# Pseudomonas aeruginosa PA1205 Putative quercetin 2,3-dioxygenase PA1205

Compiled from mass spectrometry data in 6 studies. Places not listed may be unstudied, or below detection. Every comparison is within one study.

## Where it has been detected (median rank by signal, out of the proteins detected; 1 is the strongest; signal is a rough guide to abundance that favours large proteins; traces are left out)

  cultured cells [#1200 of 3800 (5 studies, 1200 to 1900)]

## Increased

  Pseudomonas aeruginosa cultured in LB medium to early stationary phase; oxaborole-resistant mutant 11 vs wild type: 1.7-fold (n=4)

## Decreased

  Pseudomonas aeruginosa clinical isolate LESB58 grown in cation-adjusted Mueller-Hinton broth; hydrogen peroxide (2 h) vs untreated 2 h control: 4.6-fold (n=4)
  Pseudomonas aeruginosa clinical isolate LESB58 grown in cation-adjusted Mueller-Hinton broth; carbenicillin (4 h) vs untreated 4 h control: 1.8-fold (n=4)